atgp-1 – Amino acid Transporter GlycoProtein subunit, Caenorhabditis elegans

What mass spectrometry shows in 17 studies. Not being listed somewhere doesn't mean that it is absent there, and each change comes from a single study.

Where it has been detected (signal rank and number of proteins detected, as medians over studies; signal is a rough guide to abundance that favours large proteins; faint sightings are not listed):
- larva [rank 1200 of 3300 (1 study)]
- whole animal [rank 1800 of 5500 (2 studies, 1500 to 2100)]
- dauer larva [rank 1400 of 3100 (1 study)]
- whole organism [rank 1800 of 4800 (4 studies, 1400 to 3400)]
- young adult [rank 1900 of 5200 (2 studies, 1000 to 2800)]
- L4 larva [rank 1100 of 1700 (1 study)]
- whole body [rank 2600 of 5100 (4 studies, 1900 to 2700)]

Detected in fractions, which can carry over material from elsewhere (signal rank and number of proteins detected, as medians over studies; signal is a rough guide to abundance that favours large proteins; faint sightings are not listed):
- whole-animal lysate, insoluble fraction [rank 690 of 2700 (1 study)]
- whole animal, polysomes [rank 840 of 2900 (1 study)]
- whole-animal lysate, soluble fraction [rank 1200 of 4000 (1 study)]

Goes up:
- daf-2(e1370) vs wild type, both at day 15 of adulthood, in whole adult C. elegans worms: 1.6x (n=4)

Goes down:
- added Sip1 vs no added chaperone, in soluble fraction of lysate from non-synchronized hsp-17 deletion Caenorhabditis elegans heated at 37 °C: 1.9x (n=4)

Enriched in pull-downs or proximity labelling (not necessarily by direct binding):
- GCN-1 pull-down vs N2 control, in GFP-Trap pull-downs from Caenorhabditis elegans: quantified only in GCN-1 IP (n=3)
- SUTU-7::TurboID pull-down in maco-1 mutant vs SEC-61.B TurboID control, in streptavidin pull-downs of biotinylated proteins from whole L4/young adult Caenorhabditis elegans MP3 strain: 2.3x (n=3)